Title: Bacillus subtilis Glycogen biosynthesis protein GlgD (glgD) [P39124]

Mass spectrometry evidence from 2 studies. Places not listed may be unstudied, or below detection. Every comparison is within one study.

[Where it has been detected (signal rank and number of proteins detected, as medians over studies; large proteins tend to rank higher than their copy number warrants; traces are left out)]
cultured cells [rank 1100 of 2200 (1 study)]
spores [rank 1200 of 1800 (1 study)]

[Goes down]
30 min at 54 °C vs before heat shock, wild type, in Bacillus subtilis cultures grown in LB medium at 37 °C: 5.2-fold (n=3)